**Escherichia coli clinical isolate MS14387: proteome after 2 h in pooled human serum compared with RPMI 1640**

E. coli isolate MS14387 was pregrown overnight in lysogeny broth and then exposed for 2 h at 37 °C either to pooled human serum or to RPMI 1640 medium. The comparison asks how a sepsis-causing bacterium remodels its proteins when it meets serum, which supplies host nutrients and imposes osmotic, oxidative and iron-limitation stresses. Whole-cell proteins were measured by SWATH mass spectrometry.

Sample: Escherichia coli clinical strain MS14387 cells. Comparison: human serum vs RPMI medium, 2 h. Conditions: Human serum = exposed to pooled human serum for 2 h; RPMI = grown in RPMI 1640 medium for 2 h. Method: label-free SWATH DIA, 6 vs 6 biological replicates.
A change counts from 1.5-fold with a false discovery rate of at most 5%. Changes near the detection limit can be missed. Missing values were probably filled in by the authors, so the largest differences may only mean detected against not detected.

Of 1856 proteins tested, 55 were higher and 75 lower in “Human serum” than in “RPMI”.

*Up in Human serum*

| gene | name | fold change |
| --- | --- | --- |
| ybiW | Probable dehydratase YbiW | 14-fold |
| fsaA | Fructose-6-phosphate aldolase 1 | 7.6-fold |
| tdcG | L-serine dehydratase TdcG | 5.7-fold |
| cspD | Cold shock-like protein CspD | 5.6-fold |
| ygeX | Diaminopropionate ammonia-lyase | 4.7-fold |
| fliF | Flagellar M-ring protein | 4.3-fold |
| yqeB | Uncharacterized protein YqeB | 4.2-fold |
| pflD | Probable dehydratase PflD | 3.7-fold |
| ygeW | Putative carbamoyltransferase YgeW | 3.5-fold |
| qmcA | Protein QmcA | 3.2-fold |
| entB | Enterobactin synthase component B | 2.9-fold |
| fsaB | Fructose-6-phosphate aldolase 2 | 2.9-fold |
| argB | Acetylglutamate kinase | 2.8-fold |
| xdhD | Probable hypoxanthine oxidase XdhD | 2.7-fold |
| fucO | Lactaldehyde reductase | 2.7-fold |
| ygfM | Uncharacterized protein YgfM | 2.4-fold |
| cpxA | Sensor histidine kinase CpxA | 2.3-fold |
| fadR | Fatty acid metabolism regulator protein | 2.3-fold |
| pdxK | Pyridoxine/pyridoxal/pyridoxamine kinase | 2.2-fold |
| raiA | Ribosome-associated inhibitor A | 2.2-fold |
| ygeY | Uncharacterized protein YgeY | 2.2-fold |
| glpD | Aerobic glycerol-3-phosphate dehydrogenase | 2.2-fold |
| lsrB | Autoinducer 2-binding protein LsrB | 2.1-fold |
| ydcH | Uncharacterized protein YdcH | 2.1-fold |
| yoaB | RutC family protein YoaB | 2-fold |
| pspA | Phage shock protein A | 2-fold |
| nmpC | Putative outer membrane porin protein NmpC | 1.9-fold |
| agaV | N-acetylgalactosamine-specific phosphotransferase enzyme IIB component 2 | 1.9-fold |
| xdhB | Putative xanthine dehydrogenase FAD-binding subunit XdhB | 1.9-fold |
| fdhF | Formate dehydrogenase H | 1.9-fold |
| yniA | Probable ketoamine kinase YniA | 1.8-fold |
| trmA | tRNA/tmRNA (uracil-C(5))-methyltransferase | 1.8-fold |
| hfq | RNA-binding protein Hfq | 1.8-fold |
| btsR | Transcriptional regulatory protein BtsR | 1.8-fold |
| xdhA | Putative xanthine dehydrogenase molybdenum-binding subunit XdhA | 1.8-fold |
| uacR | Putative uric acid sigma-54-dependent transcriptional regulator UacR | 1.8-fold |
| leuB | 3-isopropylmalate dehydrogenase | 1.7-fold |
| guaD | Guanine deaminase | 1.7-fold |
| dhaK | PEP-dependent dihydroxyacetone kinase, dihydroxyacetone-binding subunit DhaK | 1.7-fold |
| ansB | L-asparaginase 2 | 1.6-fold |
| dhaL | PEP-dependent dihydroxyacetone kinase, ADP-binding subunit DhaL | 1.6-fold |
| murE | UDP-N-acetylmuramoyl-L-alanyl-D-glutamate--2,6-diaminopimelate ligase | 1.6-fold |
| gcvA | Glycine cleavage system transcriptional activator | 1.6-fold |
| nnr | Bifunctional NAD(P)H-hydrate repair enzyme Nnr | 1.6-fold |
| ompW | Outer membrane protein W | 1.6-fold |
| tsx | Nucleoside-specific channel-forming protein Tsx | 1.6-fold |
| artJ | ABC transporter arginine-binding protein 1 | 1.6-fold |
| xylA | Xylose isomerase | 1.6-fold |
| uspG | Universal stress protein UP12 | 1.6-fold |
| uspF | Universal stress protein F | 1.5-fold |
| ucpA | Oxidoreductase UcpA | 1.5-fold |
| xylF | D-xylose-binding periplasmic protein | 1.5-fold |
| speE | Polyamine aminopropyltransferase | 1.5-fold |
| clpA | ATP-dependent Clp protease ATP-binding subunit ClpA | 1.5-fold |
| ymgD | Uncharacterized protein YmgD | 1.5-fold |

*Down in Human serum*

| gene name | protein name | fold change |
| --- | --- | --- |
| ytfE | Iron-sulfur cluster repair protein YtfE | 11-fold |
| purC | Phosphoribosylaminoimidazole-succinocarboxamide synthase | 5.9-fold |
| hcp | Hydroxylamine reductase | 5.6-fold |
| purT | Formate-dependent phosphoribosylglycinamide formyltransferase | 5.5-fold |
| purD | Phosphoribosylamine--glycine ligase | 5.4-fold |
| purH | Bifunctional purine biosynthesis protein PurH | 4.8-fold |
| purE | N5-carboxyaminoimidazole ribonucleotide mutase | 4.6-fold |
| yagU | Inner membrane protein YagU | 4.6-fold |
| nirD | Nitrite reductase (NADH) small subunit | 4.4-fold |
| narJ | Nitrate reductase molybdenum cofactor assembly chaperone NarJ | 4.4-fold |
| hmp | Flavohemoprotein | 4.4-fold |
| purM | Phosphoribosylformylglycinamidine cyclo-ligase | 4.3-fold |
| nirB | Nitrite reductase (NADH) large subunit | 4.2-fold |
| purL | Phosphoribosylformylglycinamidine synthase | 4-fold |
| purK | N5-carboxyaminoimidazole ribonucleotide synthase | 3.7-fold |
| glnA | Glutamine synthetase | 3.6-fold |
| hycE | Formate hydrogenlyase subunit 5 | 3.5-fold |
| cfa | Cyclopropane-fatty-acyl-phospholipid synthase | 3.4-fold |
| purF | Amidophosphoribosyltransferase | 3.4-fold |
| serA | D-3-phosphoglycerate dehydrogenase | 3.2-fold |
| ydfZ | Putative selenoprotein YdfZ | 3.2-fold |
| cspE | Cold shock-like protein CspE | 2.9-fold |
| asnA | Aspartate--ammonia ligase | 2.8-fold |
| adhE | Bifunctional aldehyde-alcohol dehydrogenase AdhE | 2.7-fold |
| glxK | Glycerate 3-kinase | 2.6-fold |
| slyX | Protein SlyX | 2.6-fold |
| glyA | Serine hydroxymethyltransferase | 2.5-fold |
| modA | Molybdate-binding protein ModA | 2.4-fold |
| hycG | Formate hydrogenlyase subunit 7 | 2.4-fold |
| cspC | Cold shock-like protein CspC | 2.3-fold |
| narH | Respiratory nitrate reductase 1 beta chain | 2.3-fold |
| gltB | Glutamate synthase [NADPH] large chain | 2.3-fold |
| metE | 5-methyltetrahydropteroyltriglutamate--homocysteine methyltransferase | 2.2-fold |
| narG | Respiratory nitrate reductase 1 alpha chain | 2.2-fold |
| purA | Adenylosuccinate synthetase | 2.1-fold |
| pyrB | Aspartate carbamoyltransferase catalytic subunit | 2.1-fold |
| feoB | Fe(2+) transporter FeoB | 2.1-fold |
| narI | Respiratory nitrate reductase 1 gamma chain | 2.1-fold |
| ilvC | Ketol-acid reductoisomerase (NADP(+)) | 2-fold |
| yedF | Putative sulfur carrier protein YedF | 2-fold |
| hcr | NADH oxidoreductase HCR | 2-fold |
| purN | Phosphoribosylglycinamide formyltransferase | 2-fold |
| gltD | Glutamate synthase [NADPH] small chain | 2-fold |
| ilvA | L-threonine dehydratase biosynthetic IlvA | 1.9-fold |
| guaC | GMP reductase | 1.9-fold |
| asnB | Asparagine synthetase B [glutamine-hydrolyzing] | 1.9-fold |
| deaD | ATP-dependent RNA helicase DeaD | 1.8-fold |
| iscU | Iron-sulfur cluster assembly scaffold protein IscU | 1.8-fold |
| purB | Adenylosuccinate lyase | 1.8-fold |
| iscA | Iron-binding protein IscA | 1.7-fold |
| metK | S-adenosylmethionine synthase | 1.7-fold |
| codA | Cytosine deaminase | 1.7-fold |
| pyrC | Dihydroorotase | 1.7-fold |
| yecJ | Uncharacterized protein YecJ | 1.7-fold |
| pflB | Formate acetyltransferase 1 | 1.7-fold |
| ggaR | HTH-type transcriptional regulator GgaR | 1.6-fold |
| gpmI | 2,3-bisphosphoglycerate-independent phosphoglycerate mutase | 1.6-fold |
| guaB | Inosine-5'-monophosphate dehydrogenase | 1.6-fold |
| evgA | DNA-binding transcriptional activator EvgA | 1.6-fold |
| yfbU | UPF0304 protein YfbU | 1.6-fold |
| yfcZ | UPF0381 protein YfcZ | 1.6-fold |
| ompC | Outer membrane porin C | 1.6-fold |
| aroH | Phospho-2-dehydro-3-deoxyheptonate aldolase, Trp-sensitive | 1.6-fold |
| tmaR | Pole-localizer protein TmaR | 1.6-fold |
| ydiJ | D-2-hydroxyglutarate dehydrogenase | 1.6-fold |
| glnQ | Glutamine transport ATP-binding protein GlnQ | 1.5-fold |
| glnG | DNA-binding transcriptional regulator NtrC | 1.5-fold |
| glnH | Glutamine-binding periplasmic protein | 1.5-fold |
| grcA | Autonomous glycyl radical cofactor | 1.5-fold |
| yehZ | Glycine betaine-binding protein YehZ | 1.5-fold |
| gdhA | NADP-specific glutamate dehydrogenase | 1.5-fold |
| gfcE | Putative polysaccharide export protein GfcE | 1.5-fold |
| ilvD | Dihydroxy-acid dehydratase | 1.5-fold |
| pfkA | ATP-dependent 6-phosphofructokinase isozyme 1 | 1.5-fold |
| pyrI | Aspartate carbamoyltransferase regulatory chain | 1.5-fold |

Many purine biosynthesis enzymes (PurC, PurD, PurE, PurF, PurH, PurK, PurL, PurM, PurT) are lower in serum. So are nitrite and nitrate reductase subunits and the nitric-oxide-response proteins YtfE, Hcp and Hmp, which likely reflects the nitrate present in RPMI 1640 rather than something serum supplies. Proteins that rise in serum include the enterobactin synthesis enzyme EntB, xanthine dehydrogenase subunits (XdhA, XdhB, XdhD), a cluster of Yge proteins and the fructose-6-phosphate aldolases FsaA and FsaB.